**TCDM_00002 (Uncharacterized protein), Trypanosoma cruzi**

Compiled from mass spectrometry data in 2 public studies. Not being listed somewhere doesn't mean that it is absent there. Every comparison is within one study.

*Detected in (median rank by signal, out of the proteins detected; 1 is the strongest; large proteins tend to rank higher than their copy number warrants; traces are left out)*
* cultured cells — rank 830 of 3400 (2 studies, 610 to 1000)
* cultured cells (Trypanosoma cruzi with Rattus norvegicus) — rank 1200 of 3100 (1 study)

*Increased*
* metacyclic trypomastigotes vs epimastigotes — Trypanosoma cruzi Sylvio X10 metacyclic trypomastigotes purified from culture vs Trypanosoma cruzi Sylvio X10 epimastigotes from axenic culture — 3x (n=4)
* cell-derived trypomastigotes vs epimastigotes — Trypanosoma cruzi Sylvio X10 cell culture-derived trypomastigotes from infected H9-C2 cardiomyocyte cultures vs Trypanosoma cruzi Sylvio X10 epimastigotes from axenic culture — 2.1x (n=4)